Bacteroides thetaiotaomicron BT_1452 Putative outer membrane protein

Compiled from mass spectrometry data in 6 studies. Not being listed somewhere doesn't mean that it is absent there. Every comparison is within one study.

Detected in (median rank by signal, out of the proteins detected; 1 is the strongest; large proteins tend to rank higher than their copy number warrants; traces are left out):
* cultured cells (Bacteroides thetaiotaomicron with Agathobacter rectalis) | rank 620 of 2000 (1 study)
* cultured cells | rank 640 of 1900 (4 studies, 180 to 820)

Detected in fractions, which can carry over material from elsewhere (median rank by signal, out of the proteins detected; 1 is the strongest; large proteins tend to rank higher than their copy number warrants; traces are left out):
* cultured cells, membranes | rank 470 of 3200 (1 study)

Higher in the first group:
* outer membrane vesicles from cultures of Bacteroides thetaiotaomicron VPI-5482; glucose-6-phosphate dehydrogenase (BT1221) deletion vs wild type: 6.9-fold (n=5)
* whole cells of Bacteroides thetaiotaomicron VPI-5482; BT1221 (G6PDH) deletion vs wild type: 22-fold (n=6)
* whole cells of Bacteroides thetaiotaomicron VPI-5482; rokA (glucokinase) deletion vs wild type: 18-fold (n=5)
* whole cells of Bacteroides thetaiotaomicron VPI-5482; rokA deletion in ppGpp0 background vs ppGpp0 alone: 7.4-fold (n=6)

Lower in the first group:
* total membrane fraction of Bacteroides thetaiotaomicron VPI-5482 cultured anaerobically in rich medium; bamH deletion vs wild type: 1.9-fold (n=3)
* whole cells of Bacteroides thetaiotaomicron VPI-5482; ppGpp0 in rokA deletion vs rokA deletion alone: 2-fold (n=5)